Mus musculus Jmjd7 (Bifunctional peptidase and (3S)-lysyl hydroxylase Jmjd7)

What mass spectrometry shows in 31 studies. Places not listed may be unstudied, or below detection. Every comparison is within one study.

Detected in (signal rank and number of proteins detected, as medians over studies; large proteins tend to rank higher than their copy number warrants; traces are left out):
  reticulocytes [#1400 of 2700 (1 study)]
  muscle stem cells [#2600 of 6900 (1 study)]
  spermatocytes [#3500 of 7000 (1 study)]
  MIN6 cells [#3900 of 8300 (1 study)]
  spermatogonia [#3600 of 7300 (1 study)]
  adipose tissue [#3600 of 6500 (1 study)]
  splenic red pulp macrophages [#3600 of 6400 (1 study)]
  spinal cord stem cell cultures [#4100 of 7700 (1 study)]
  heart [#3500 of 5500 (1 study)]
  liver [#4100 of 7100 (3 studies, 2300 to 5900)]
  visceral adipose tissue [#3900 of 6300 (2 studies, 2100 to 5800)]
  testis [#5000 of 9600 (2 studies, 4600 to 5400)]
  brown adipose tissue [#4300 of 6600 (2 studies, 3100 to 5500)]
  lung [#5400 of 9700 (1 study)]
  subcutaneous adipose tissue [#5400 of 8700 (1 study)]
  primary neurons [#5600 of 9200 (1 study)]
  posterior presomitic mesoderm [#5100 of 7400 (1 study)]
  CD8+ T cells [#5500 of 7900 (1 study)]

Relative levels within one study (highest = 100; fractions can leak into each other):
  fractions of neural stem cells: cytosol 100, whole 54, nucleus 6

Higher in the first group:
  mouse embryonic fibroblasts and early iPSC colonies during reprogramming with Yamanaka factors | day 3 vs day 0 of reprogramming, wild-type | 2.2-fold (n=3)
  cytoplasmic fraction of livers from 3-month-old C57BL/6 mice | hepatocyte-specific Atg7 knockout vs control | 4.1-fold
  cytoplasmic fraction of livers from 3-month-old C57BL/6 mice | hepatocyte Atg7 knockout with p62 S351A vs control | 2.9-fold
  pancreatic islets of female mice | beta-cell Vps41 knockout vs floxed control | 3-fold (n=3)

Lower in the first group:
  secreted proteins in concentrated culture supernatant of mouse 9091 pancreatic cancer cells | trametinib plus nintedanib (3 days) vs untreated | 2.5-fold (n=3)
  secreted proteins in concentrated culture supernatant of mouse 9091 pancreatic cancer cells | trametinib plus nintedanib (7 days) vs untreated | 1.9-fold (n=3)
  primary B cells from mouse lymph nodes | activated vs naive | 4.8-fold (n=3)
  CD19+ B cells sorted from lymph nodes of adult C57BL/6 mice | LPS and IL-4 (24 h) vs naive | 1.7-fold (n=3)
  B cells purified from lymph nodes of adult C57BL/6 mice | anti-CD40 (40 h) vs naive | 2.1-fold (n=3)
  B cells purified from lymph nodes of adult C57BL/6 mice | anti-CD40 + IL-4 (40 h) vs naive | 4.1-fold (n=3)
  B cells purified from lymph nodes of adult C57BL/6 mice | anti-IgM + anti-CD40 + IL-4 (40 h) vs naive | 7.6-fold (n=3)
  B cells purified from lymph nodes of adult C57BL/6 mice | anti-IgM + IL-4 (40 h) vs naive | 9.8-fold (n=3)
  membrane fraction of bone marrow cells from INR leukemic mice cultured ex vivo | methyl beta-cyclodextrin (24 h) vs vehicle | 1.7-fold (n=3)
  primary CD4+ T cells from mice transduced with a Foxk1 vector vs primary CD4+ T cells from mice transduced with an empty vector | FOXK1 overexpression vs empty vector, both activated with CD3/CD28 for 48 h | 2.1-fold (n=4)
  primary CD4+ T cells from mice transduced with an empty vector | CD3/CD28 activation for 24 h vs non-stimulated, empty vector | 2.2-fold (n=4)
  primary CD4+ T cells from mice transduced with an empty vector | CD3/CD28 activation for 48 h vs non-stimulated, empty vector | 2.9-fold (n=4)
  kidney of C57BL/6J mice | 4 weeks vs 1 week of age | 1.5-fold (n=10)
  Lin-negative leukemia stem cells sorted from spleens of leukemic mice | Slc6a6 (TauT) knockout vs wild type | 1.5-fold (n=5)
  right ventricle of mice | Pkp2 conditional knockout vs control | 1.5-fold (n=5)

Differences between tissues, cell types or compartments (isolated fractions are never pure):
  mouse neural stem cells | nucleus vs cytosol | 15-fold lower (n=4)